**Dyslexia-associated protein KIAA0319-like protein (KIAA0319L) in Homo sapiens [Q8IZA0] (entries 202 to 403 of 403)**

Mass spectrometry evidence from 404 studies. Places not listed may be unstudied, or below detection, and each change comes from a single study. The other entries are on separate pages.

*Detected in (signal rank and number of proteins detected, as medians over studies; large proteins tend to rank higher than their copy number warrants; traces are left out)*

* HEK293 Flp-In cells	#4900 of 8400 (1 study)
* thoracic aorta	#4400 of 6800 (1 study)
* U2OS cells	#4900 of 8100 (4 studies, 2900 to 5000)
* MEL202 R625G-DEG cells	#4800 of 7900 (1 study)
* SW620 cells	#4800 of 7900 (1 study)
* synovial membrane	#4500 of 7000 (1 study)
* AsPC-1 cells	#4500 of 6700 (1 study)
* iPSC-derived dopaminergic neurons	#5100 of 8800 (1 study)
* ovarian tumor	#5200 of 8900 (1 study)
* H460 cells	#4400 of 6500 (1 study)
* A549-hACE2 cells	#4500 of 6700 (1 study)
* lung	#5400 of 9800 (2 studies, 5300 to 5600)
* cholangiocytes	#4700 of 7500 (1 study)
* embryoid bodies	#4700 of 7200 (1 study)
* PC-3 cells	#4800 of 7500 (4 studies, 3900 to 5100)
* A549-hACE2 cells (Homo sapiens with Severe acute respiratory syndrome coronavirus 2)	#4500 of 6700 (1 study)
* PSN1 cells	#5300 of 8900 (1 study)
* LP-1 cells	#5000 of 8100 (1 study)
* OPM-2 cells	#5000 of 8100 (1 study)
* cancer cell lines	#4800 of 7300 (1 study)
* T-REx-293 cells	#5300 of 8900 (1 study)
* glioblastoma cells	#5300 of 8700 (2 studies, 4700 to 5800)
* liver metastasis	#4800 of 7000 (1 study)
* jejunal enteroids	#4700 of 6700 (1 study)
* A375 cells	#5200 of 8100 (3 studies, 3400 to 5300)
* BE(2)-C cells	#5000 of 7400 (1 study)
* gastric cancer cell lines	#5000 of 7500 (1 study)
* MAST109 cells	#5400 of 8700 (1 study)
* NCI-H660 cells	#5700 of 9500 (1 study)
* CD4+ T cells	#5200 of 7700 (1 study)
* trophectoderm-like cells	#5500 of 8600 (1 study)
* U937 cells	#5100 of 7300 (1 study)
* Mast97 cells	#5600 of 8700 (1 study)
* Flp-In T-REx 293 cells	#5500 of 8300 (1 study)
* Merkel cell carcinoma xenograft tumor (Homo sapiens with Mus musculus)	#6200 of 11000 (1 study)
* lung endothelial cells	#5600 of 8500 (1 study)
* blood outgrowth endothelial cells	#5500 of 8300 (1 study)
* cardiac endothelial cells	#5600 of 8400 (1 study)
* liver endothelial cells	#5700 of 8400 (1 study)
* medulloblastoma	#5600 of 8200 (1 study)
* KCNR cells	#5800 of 8700 (1 study)
* medulloblastoma tumor	#5700 of 8300 (1 study)
* MM.1S cells	#5800 of 8300 (1 study)
* kidney endothelial cells	#5900 of 8500 (1 study)
* brain endothelial cells	#5900 of 8500 (1 study)
* foreskin fibroblasts	#6100 of 9000 (1 study)

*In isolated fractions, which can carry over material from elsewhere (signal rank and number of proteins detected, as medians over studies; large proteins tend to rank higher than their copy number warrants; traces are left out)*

* BxPC-3 cells, culture medium	#220 of 2600 (1 study)
* Expi293F cells, extracellular vesicles	#250 of 2900 (1 study)
* plasma cells, cell surface	#300 of 3500 (1 study)
* PANC-1 cells, cell surface	#380 of 1400 (1 study)
* HF-TERT fibroblasts, cell surface (Homo sapiens with human cytomegalovirus)	#420 of 1700 (1 study)
* colorectal cancer organoids, culture medium	#640 of 3700 (1 study)
* ARPE-19 cells, late endosomes	#520 of 2400 (1 study)
* induced pluripotent stem cells, culture medium	#440 of 1600 (1 study)
* K562 cells, lysosomes	#760 of 3700 (1 study)
* HEK293T cells, extracellular vesicles	#780 of 3400 (2 studies, 340 to 1200)
* myotubes, culture medium	#700 of 2500 (1 study)
* metastatic melanoma tissue, extracellular vesicles	#1200 of 6000 (1 study)
* HEK293T cells, REEP5-positive ER membrane vesicles	#1000 of 3700 (1 study)
* NB-EBC1 cells, plasma membrane	#1300 of 5000 (1 study)
* A549 cells, late endosomes (Homo sapiens with Influenza A virus)	#1600 of 7200 (1 study)
* Huh7 cells, cytoplasm	#1400 of 5700 (1 study)
* HEK293T cells, microsomes	#1600 of 6400 (1 study)

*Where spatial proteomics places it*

* Golgi apparatus, including endosome and lysosome	HCC827 cells, MCF7 cells, NCI-H322 cells, U251 cells
* golgi apparatus	liver, SGBS adipocytes

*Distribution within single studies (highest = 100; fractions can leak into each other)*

* HCC70 cells 100, HCC1569 cells 77, BT-549 cells 72, MCF7 cells 61, down to HCC1954 cells 45
* SUM185PE cells 100, MDA-MB-453 cells 94, BT-549 cells 66, MDA-MB-231 cells 64, down to HCC1599 cells 41
* embryonic stem cells 100, embryoid bodies 74, foreskin fibroblasts 53
* TT cells 100, COR-L24 cells 65, SU.86.86 cells 30, KYSE-270 cells 14
* PANC-1 cells 100, HPAC cells 49, SW1990 cells 42, AsPC-1 cells 41, down to Panc 10.05 cells 12
* fractions of HEK293T cells: REEP5-positive ER membrane vesicles 100, microsomes 83, whole 27
* fractions of HEK293T cells: microsomes 100, SEC61b-positive ER membrane vesicles 77, whole 31
* fractions of MDA-MB-231 cells: small extracellular vesicles 100, motile vesicles 98, large extracellular vesicles 84, blebbisomes 49

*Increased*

* 22Rv1 prostate cancer cells vs benign RWPE-1 cells, both in MEM — human 22Rv1 prostate cancer cells vs human RWPE-1 benign prostate epithelial cells — 2.4-fold (n=3)
* term vs second trimester gestation — extracellular vesicles isolated from human amniotic fluid — 4.1-fold (n=6)
* EBV infection (4 days) vs uninfected — primary B cells isolated from human peripheral blood and cultured — 1.7-fold (n=3)
* EBV infection (7 days) vs uninfected — primary B cells isolated from human peripheral blood and cultured — 1.8-fold (n=3)
* EBV infection (14 days) vs uninfected — primary B cells isolated from human peripheral blood and cultured — 2.2-fold (n=3)
* EBV infection (28 days) vs uninfected — primary B cells isolated from human peripheral blood and cultured — 3-fold (n=3)
* microsatellite stable colorectal cancer vs healthy colon — newly synthesized secreted proteins in culture medium of patient-derived colon organoids — 8.6-fold (n=3)
* FBL knockdown vs scrambled control, 96 h — cultured human cells — 1.7-fold (n=3)
* HBO1 overexpression vs empty vector — human HEK293T cells — quantified only in HBO1 overexpression (n=3)
* chronic heat stress 39 °C for 4 days vs 37 °C, Hsp90α knockout — human HEK293T cells — 1.6-fold (n=3)
* chronic heat stress 39 °C for 4 days vs 37 °C, Hsp90β knockout — human HEK293T cells — 1.5-fold (n=3)
* TSPAN3 overexpression vs CD63 overexpression — extracellular vesicles from human HEK-293T cells — 1.7-fold (n=3)
* vaccinia virus infection (18 h) vs mock — human HFFF-TERT fibroblasts, cell-surface glycoprotein enrichment — 3-fold (n=2)
* PHD2 and GSTP1 double knockout vs control — human HT29 colorectal cancer cells — 1.8-fold (n=3)
* ionizing radiation-induced senescence vs proliferating cells — human hTERT RPE-1 retinal pigment epithelial cells — 1.6-fold (n=4)
* induced hepatocytes vs iPSCs, both control — induced hepatocytes differentiated from human iPSCs in culture vs human induced pluripotent stem cells — 2.2-fold (n=5)
* iPSC 201B7 vs parental dermal fibroblasts — human induced pluripotent stem cells 201B7 vs human dermal fibroblasts HDF1388 in culture — 3.8-fold (n=3)
* JC polyomavirus infection (day 21) vs mock infection — small extracellular vesicles from the supernatant of human iPSC-derived astrocytes — 2.9-fold (n=4)
* day 10 of neuronal differentiation vs undifferentiated iPSCs — human KOLF2.1J iPSCs differentiated into neurons in culture — 2.1-fold (n=5)
* day 14 of neuronal differentiation vs undifferentiated iPSCs — human KOLF2.1J iPSCs differentiated into neurons in culture — 2.3-fold (n=5)
* day 21 of neuronal differentiation vs undifferentiated iPSCs — human KOLF2.1J iPSCs differentiated into neurons in culture — 2.8-fold (n=5)
* day 28 of neuronal differentiation vs undifferentiated iPSCs — human KOLF2.1J iPSCs differentiated into neurons in culture — 2.3-fold (n=5)
* day 5 vs day 3 of doxycycline-induced NGN3 differentiation — human NGN3-inducible iPSC-derived neurons (NGN3m line) differentiated in culture — 1.7-fold (n=3)
* day 13 of differentiation vs day 0 iPSCs — human Ff-I01 iPSCs differentiated into hepatocyte-like cells in 2D culture — 1.8-fold (n=3)
* day 17 of differentiation vs day 0 iPSCs — human Ff-I01 iPSCs differentiated into hepatocyte-like cells in 2D culture — 4.6-fold (n=2)
* day 21 of differentiation vs day 0 iPSCs — human Ff-I01 iPSCs differentiated into hepatocyte-like cells in 2D culture — 3.4-fold (n=3)
* pitavastatin (24 h) vs DMSO, in BRAF-inhibitor resistant cells — human K029A melanoma cells — 1.4-fold (n=3)
* ATP6V1E1 knockdown vs non-targeting control — lysosomes isolated by Lyso-IP from human K562 CRISPRi cells (total lysosomal extract) — 1.5-fold (n=3)
* LNCaP prostate cancer cells vs benign RWPE-1 cells, both in MEM — human LNCaP prostate cancer cells vs human RWPE-1 benign prostate epithelial cells — 4.5-fold (n=3)
* 10 nM R1881 vs ethanol vehicle — human LNCaP cells grown in charcoal-stripped serum medium — 1.7-fold (n=3)
* CL1-5 cell line vs CL1-0 cell line — membrane proteins from human lung adenocarcinoma cell lines — 1.7-fold (n=3)
* co-culture with neural progenitor cells vs spheroids alone — human MCF-7 breast cancer cells FACS-sorted from 3D spheroids — 1.3-fold (n=4)
* palbociclib (7 days) vs DMSO, in serum-containing medium — human MDA-MB-231 breast cancer cells — 1.9-fold (n=2)
* palbociclib (7 days) vs DMSO, serum-free medium for the last 24 h — human MDA-MB-231 breast cancer cells — 1.7-fold (n=3)
* EZH2 inhibitor vs DMSO — human OCI-Ly18 diffuse large B cell lymphoma cells — 1.5-fold (n=4)
* DOT1L inhibitor plus EZH2 inhibitor vs DMSO — human OCI-Ly18 diffuse large B cell lymphoma cells — 1.8-fold (n=4)
* 500 nM brequinar (7 days) vs DMSO — human PaTu-8902 pancreatic cancer cells — 1.5-fold (n=3)
* 5 uM brequinar (7 days) vs DMSO — human PaTu-8902 pancreatic cancer cells — 1.5-fold (n=3)
* 5 uM brequinar (24 h) vs DMSO — human PaTu-8988T pancreatic cancer cells — 1.4-fold (n=3)
* PC3 prostate cancer cells vs benign RWPE-1 cells, both in MEM — human PC3 prostate cancer cells vs human RWPE-1 benign prostate epithelial cells — 2.9-fold (n=3)
* retinoic acid in 10% FBS for 6 days vs undifferentiated — human SH-SY5Y neuroblastoma cells — 2-fold (n=3)
* retinoic acid then retinoic acid plus TPA in 10% FBS for 6 days vs undifferentiated — human SH-SY5Y neuroblastoma cells — 1.7-fold (n=3)
* retinoic acid in 3% FBS for 6 days vs undifferentiated — human SH-SY5Y neuroblastoma cells — 2.2-fold (n=3)
* differentiation for 10 days vs undifferentiated, wild type — human SH-SY5Y neuroblastoma cells — 2.2-fold (n=3)
* DOT1L inhibitor plus EZH2 inhibitor vs DMSO — human SU-DHL-6 diffuse large B cell lymphoma cells — 1.7-fold (n=4)
* PMA-differentiated M0 macrophages vs undifferentiated THP-1 monocytes — PMA-differentiated human THP-1 macrophages vs human THP-1 cells — 1.5-fold (n=3)
* 2% DMSO vs N2B27 medium without DMSO — human naive pluripotent stem cells differentiated in 2D culture toward trophectoderm — 1.5-fold
* TBXT-inhibiting DARPin D4 vs control DARPin E3_5, both with non-targeting sgRNA — human UM-Chor1 chordoma cells expressing Cas9 — 1.8-fold (n=3)
* recipients 4 weeks after transplantation vs donors before transplantation — urine of people in living kidney transplantation — 1.6-fold (n=23)
* etoposide-resistant WERI-ETOR vs parental WERI-RB1 — human WERI-RB1 retinoblastoma cells — 1.6-fold (n=5)

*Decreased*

* PeS-9 (4 µM, 48 h) vs DMSO vehicle — human 22Rv1 prostate cancer cells — 2-fold (n=3)
* osteogenic induction for 14 days vs growth medium (day 0), mock control cells — human ASC/TERT1 adipose-derived mesenchymal stem cells carrying an empty vector — 1.7-fold (n=3)
* SARS-CoV-2 infection (24 h) vs mock — human Calu-3 cells — 1.3-fold (n=3)
* day 70 vs day 0 of differentiation — human cerebral organoids derived from stem cells — 1.9-fold (n=4)
* subarachnoid hemorrhage vs control — cerebrospinal fluid from human patients — 1.6-fold (n=4)
* cortical organoids (IDMA medium) vs undifferentiated iPSCs — 10-week cortical organoids differentiated from human induced pluripotent stem cells vs human induced pluripotent stem cells (UCLiOO017-A-1 line) — 4.6-fold (n=3)
* embryoid body differentiation vs undifferentiated stem cells — embryoid bodies differentiated from human H9 embryonic stem cells vs human H9 embryonic stem cells — 1.4-fold (n=3)
* polychromatophilic stage vs late basophilic stage — FACS-sorted erythroid cells from in vitro differentiation of human CD34+ hematopoietic stem and progenitor cells — 1.6-fold (n=4)
* orthochromatic stage vs polychromatophilic stage — FACS-sorted erythroid cells from in vitro differentiation of human CD34+ hematopoietic stem and progenitor cells — 2.3-fold (n=4)
* BRG1 knockout after 8 months vs early time point — human HCT116 colorectal cancer cells — 1.3-fold (n=2)
* MG132 vs untreated, in wild type — mitochondria isolated from human HEK293 cells — 1.7-fold (n=3)
* hypoxia (1% O2, 1 week) vs normoxia (21% O2) — human HEK293 wild-type cells — 1.8-fold (n=3)
* chronic heat stress 39 °C for 1 day vs 37 °C, wild type — human HEK293T cells — 1.6-fold (n=3)
* HNF4A DNA-binding domain deletion vs wild type, at day 16 — immature hepatocytes (day 16 of differentiation) derived from human embryonic stem cells — quantified only in Day 16 WT (n=4)
* MVA infection (12 h) vs mock-infected — human HFFF-TERT telomerase-immortalised foreskin fibroblasts — 1.4-fold (n=2)
* MVA infection with cytosine arabinoside (18 h) vs mock-infected — human HFFF-TERT telomerase-immortalised foreskin fibroblasts — 1.4-fold (n=2)
* iPSC-derived endothelial cells (day 21) vs undifferentiated iPSCs — human iPSC-derived endothelial cells vs human induced pluripotent stem cells — 1.8-fold (n=3)
* passage 0 vs day 17 of differentiation — human induced pluripotent stem cells differentiated into keratinocytes in culture — 1.6-fold (n=5)
* day 1 vs day 0 of doxycycline-induced NGN3 differentiation — human NGN3-inducible iPSC-derived neurons (NGN3m line) differentiated in culture — 1.5-fold (n=3)
* day 3 vs day 0 of doxycycline-induced NGN3 differentiation — human NGN3-inducible iPSC-derived neurons (NGN3m line) differentiated in culture — 1.6-fold (n=3)
* day 4 of differentiation vs day 0 iPSCs — human Ff-I01 iPSCs differentiated into hepatocyte-like cells in 2D culture — 2.6-fold (n=2)
* day 7 of differentiation vs day 0 iPSCs — human Ff-I01 iPSCs differentiated into hepatocyte-like cells in 2D culture — 1.6-fold (n=3)
* chronic BRAF-inhibitor resistant vs parental, both DMSO-treated — human K029A melanoma cells — 1.3-fold (n=3)
* pitavastatin plus GGPP vs pitavastatin alone, in BRAF-inhibitor resistant cells — human K029A melanoma cells — 1.3-fold (n=3)
* 100 nM crenolanib vs DMSO control — human MOLM-14 acute myeloid leukemia cells — 2-fold (n=3)
* crenolanib plus HPI-1 combination vs DMSO control — human MOLM-14 acute myeloid leukemia cells — 1.7-fold (n=3)
* day 120 vs day 40 in hSYN1::dTomato+ neurons — hSYN1::dTomato-positive cells FACS-sorted from telencephalic organoids grown from human H9 dual reporter stem cells — 1.5-fold (n=3)
* signet ring carcinoma cells vs non-cancerous epithelial cells — laser-microdissected cells from formalin-fixed prostate tissue of a patient with signet ring cell carcinoma — 2-fold (n=3)
* JNJ-64619178 plus indisulam (96 h) vs DMSO — human PSN1 pancreatic cancer cells — 2-fold (n=8)
* STAU1 knockdown vs control — human RD embryonal rhabdomyosarcoma cells — 1.9-fold (n=3)
* palbociclib alone (enlarged) vs palbociclib plus Torin1 for 6 days — human RPE1 cells arrested in G1 with palbociclib — 1.3-fold (n=3)
* MPP8 knockout vs non-targeting control — human SK-N-BE2 neuroblastoma cells expressing Cas9 — quantified only in NTC control (n=3)
* 8 days vs 0 min of differentiation — human pluripotent stem cells differentiating into cerebral organoids — 1.4-fold (n=4)
* MZ1-resistant vs parental — human SUM159 breast cancer cells — quantified only in parental (n=4)
* CKD stage 5 vs healthy controls — urine of adult people — 5.3-fold (n=6)
* CKD stage 5 vs CKD stage 1 — urine of adult people — 4.5-fold (n=9)

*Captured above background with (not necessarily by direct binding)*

* wild-type KRAS PhastID pull-down vs no-bait control — PhastID proximity-labeling streptavidin pull-downs from human A549 cells — 30-fold (n=3)
* KRAS G12C PhastID pull-down vs no-bait control — PhastID proximity-labeling streptavidin pull-downs from human A549 cells — 47-fold (n=3)
* KRAS G12D PhastID pull-down vs no-bait control — PhastID proximity-labeling streptavidin pull-downs from human A549 cells — 43-fold (n=3)
* KRAS G12V PhastID pull-down vs no-bait control — PhastID proximity-labeling streptavidin pull-downs from human A549 cells — 32-fold (n=3)
* CD9-TurboID vs cytosolic TurboID, 30 min biotin — streptavidin pull-downs of biotinylated proteins from CD9-knockout human A549 lung epithelial cells — quantified only in CD9 uninfected 30 min (n=3)
* CD9-TurboID vs cytosolic TurboID, 60 min biotin — streptavidin pull-downs of biotinylated proteins from CD9-knockout human A549 lung epithelial cells — quantified only in CD9 uninfected 60 min (n=3)
* CD9-TurboID vs cytosolic TurboID, 240 min biotin — streptavidin pull-downs of biotinylated proteins from CD9-knockout human A549 lung epithelial cells — quantified only in CD9 uninfected 240 min (n=3)
* anti-PD-L1 proximity biotinylation pull-down vs IgG1 isotype control — streptavidin pull-downs of surface proximity-biotinylated proteins from human BLM melanoma cells — 3-fold (n=3)
* StcE E447D pull-down vs unenriched lysate — StcE E447D mucin pull-downs from human Capan-2 pancreatic cancer cell lysate vs human Capan-2 pancreatic cancer cell lysate — 4200-fold (n=3)
* FLAG-ACAD11 pull-down vs empty vector control pull-down — anti-FLAG pull-downs from human HEK293 cells — 5.9-fold (n=5)
* Kir2.1 wild-type BioID vs transmembrane control BioID — BirA*-FLAG bait BioID streptavidin pull-downs from human Flp-In T-REx 293 cells — quantified only in Kir2.1 WT (n=3)
* Kir2.1 Δ314-315 mutant BioID vs transmembrane control BioID — BirA*-FLAG bait BioID streptavidin pull-downs from human Flp-In T-REx 293 cells — quantified only in Kir2.1 mutant (n=3)
* nsp1-BioID2 pull-down vs BioID2-HA control pull-down — streptavidin pull-downs of biotinylated proteins from human HEK293 cells expressing BioID2 fusions — quantified only in nsp1-BioID2 (n=2)
* TurboID-CFTR WT pull-down vs non-transfected cells — streptavidin pull-downs of biotinylated proteins from human HEK293 cells — quantified only in TurboID-CFTR WT (n=4)
* EGFP-MAST1 truncation mast27 pull-down vs EGFP alone — GFP-Trap pull-downs from human HEK293 cells overexpressing EGFP-tagged constructs — 20-fold (n=3)
* EGFP-MAST1 truncation mast116 pull-down vs EGFP alone — GFP-Trap pull-downs from human HEK293 cells overexpressing EGFP-tagged constructs — 22-fold (n=3)
* EGFP-MAST1 truncation mast168 pull-down vs EGFP alone — GFP-Trap pull-downs from human HEK293 cells overexpressing EGFP-tagged constructs — 22-fold (n=3)
* TurboID-TMEM192 vs cytosolic TurboID-NES, both after starvation and replenishment — streptavidin pull-downs of biotinylated proteins from human Flp-In T-REx 293 cells expressing TurboID fusions — quantified only in TMEM192 replenished (n=3)
* YnPal probe vs palmitic acid control — NeutrAvidin pull-downs of clicked lipid-probe-labelled proteins from human HEK293T cells — quantified only in YnPal wild type (n=2)
* with hydroxylamine vs without hydroxylamine — acyl-biotin exchange pull-downs from human HEK293T cells — 7.5-fold (n=2)
* alk-16 labelling vs DMSO, both hydroxylamine eluted — click chemistry streptavidin pull-downs (hydroxylamine eluted) from human HEK293T cells — quantified only in alk-16 (n=3)
* TurboID-TMEM120A vs TurboID-NES — streptavidin pull-downs from ER membrane fractions of human HEK293T cells treated with oleic acid — 7.2-fold (n=3)
* hydroxylamine-treated vs no-hydroxylamine control, oleic acid-treated cells — acyl-biotin exchange pull-downs from human umbilical vein endothelial cells (HUVEC) — quantified only in OA +HA (n=2)
* StcE E447D pull-down vs unenriched lysate — StcE E447D mucin pull-downs from human K562 leukemia cell lysate vs human K562 leukemia cell lysate — 68-fold (n=3)
* Ac4GalNAz-labelled pull-down vs vehicle (DMSO) pull-down — streptavidin pull-downs of newly synthesized extracellular matrix proteins from human NCI-H358 lung carcinoma cells grown in decellularized rat lung scaffolds — 4.3-fold (n=3)
* Ac4GalNAz-labelled pull-down vs vehicle (DMSO) pull-down — streptavidin pull-downs of newly synthesized extracellular matrix proteins from human NCI-H358 lung carcinoma cell tumoroids — 3.9-fold (n=4)
* ZDHHC15(Y184G) vs wild-type ZDHHC15, both labelled with 20-cPr probe — probe-labelled, click-enriched proteins from human PANC-1 cells overexpressing ZDHHC15 — 2.6-fold (n=4)
* StcE E447D pull-down vs unenriched lysate — StcE E447D mucin pull-downs from human SK-BR-3 breast cancer cell lysate vs human SK-BR-3 breast cancer cell lysate — 660-fold (n=3)

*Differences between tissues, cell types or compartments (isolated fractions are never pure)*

* late vs early endosomes, infected without amphotericin B — Homo sapiens A549 cells — 1.7-fold higher (n=3)
* membrane/organelle fraction vs cytosol, resting cells — Homo sapiens CD4+ T cells — 4.5-fold higher (n=3)
* foreskin fibroblasts vs H9 embryonic stem cells — Homo sapiens — 1.9-fold lower (n=3)
* HBMEC/ciB vs hCMEC/D3 plasma membrane — Homo sapiens plasma membrane — 1.6-fold lower (n=3)
* microsomes vs cell lysate — human HEK293T cells expressing cleavable epitope-tagged REEP5 — 3-fold higher (n=3)
* microsomes vs cell lysate — human HEK293T cells expressing cleavable epitope-tagged SEC61b — 3-fold higher (n=3)
* HUVECs vs iPSCs — Homo sapiens — 2.3-fold lower (n=3)
* liver sinusoidal endothelial cells vs hepatocytes — Homo sapiens — 9.6-fold lower (n=3)

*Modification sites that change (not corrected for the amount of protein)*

* K982 ubiquitination (GlyGly-Lys) (Q8IZA0): SARS-CoV-2 infection (24 h) vs mock — human A549-ACE2 cells — quantified only in SARS-CoV-2 24 h (n=4)
* S1043 phosphorylation (Q8IZA0): 10% serum (10 min) vs untreated — human DLD-1 cells — 2.2-fold higher (n=4)
* S1043 phosphorylation (Q8IZA0): vvDD-IL2 vaccinia virus infection vs mock — human PANC-1 pancreatic carcinoma cells — 1.4-fold higher (n=4)
* S978 phosphorylation (Q8IZA0): 10% serum (10 min) vs untreated — human cardiac myocytes (HCM) in culture — 1.6-fold lower (n=4)
* S978 phosphorylation (Q8IZA0): DYRK1B-SFB overexpression (doxycycline, 36 h) vs DYRK1B control line — human RPE1 epithelial cells — 1.6-fold higher (n=2)
* S978 phosphorylation (Q8IZA0): 8 days vs 0 min of differentiation — human pluripotent stem cells differentiating into cerebral organoids — 1.3-fold lower (n=4)
* T974 phosphorylation (Q8IZA0): 10% serum (10 min) vs untreated — human HaCaT cells — 2.6-fold higher (n=4)